Title: Metabolic enzyme levels in H-RAS G12V-transformed versus immortalized human TIG-3 fibroblasts (targeted MRM)

TIG-3 human fibroblasts immortalized with hTERT and the SV40 T antigens were transformed with oncogenic H-RAS carrying the G12V mutation, which keeps RAS signalling constantly active. These cells were compared with the immortalized parent line. Metabolic enzymes were measured by targeted MRM using heavy-labelled recombinant protein internal standards.

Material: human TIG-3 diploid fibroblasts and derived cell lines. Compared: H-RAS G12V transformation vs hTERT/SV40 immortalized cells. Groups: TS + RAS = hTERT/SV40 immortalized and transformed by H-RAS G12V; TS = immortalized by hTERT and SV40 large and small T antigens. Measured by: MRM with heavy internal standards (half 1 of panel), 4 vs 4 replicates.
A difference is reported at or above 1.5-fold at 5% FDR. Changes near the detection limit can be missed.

Of 21 proteins tested, 1 was higher and 1 lower in “TS + RAS” than in “TS”.

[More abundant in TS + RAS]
GOT1: 1.5-fold, 4/4 agree, q=0.02.

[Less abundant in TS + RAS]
ACOT7: 1.5-fold, 4/4 agree, q=0.0004.

Cytoplasmic aspartate aminotransferase GOT1 is higher after RAS transformation. GOT1 takes part in the malate–aspartate shuttle and in glutamine-derived aspartate metabolism. The acyl-CoA thioesterase ACOT7 is lower.